== Pitrilysin metalloproteinase 1 (PITRM1) in Felis catus [A0ABI7Z466] ==

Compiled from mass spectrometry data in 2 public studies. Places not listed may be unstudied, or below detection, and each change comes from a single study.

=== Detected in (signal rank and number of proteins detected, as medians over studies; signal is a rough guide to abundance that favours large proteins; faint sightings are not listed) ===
  oocytes	#450 of 3200 (1 study)
  renal cortex	#480 of 2600 (1 study)
  renal medulla	#870 of 2400 (1 study)